MATR3, Matrin 3, Macaca fascicularis

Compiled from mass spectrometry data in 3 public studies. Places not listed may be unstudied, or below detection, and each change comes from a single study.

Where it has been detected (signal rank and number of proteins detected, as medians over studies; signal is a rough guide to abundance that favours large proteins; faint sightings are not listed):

cerebral cortex: rank 440 of 5300 (1 study)
spinal cord: rank 990 of 5200 (1 study)
liver: rank 1500 of 4300 (1 study)

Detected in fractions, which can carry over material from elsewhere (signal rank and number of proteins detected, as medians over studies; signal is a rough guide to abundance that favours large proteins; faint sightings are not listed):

cerebral cortex, synaptosomes: rank 1700 of 7900 (1 study)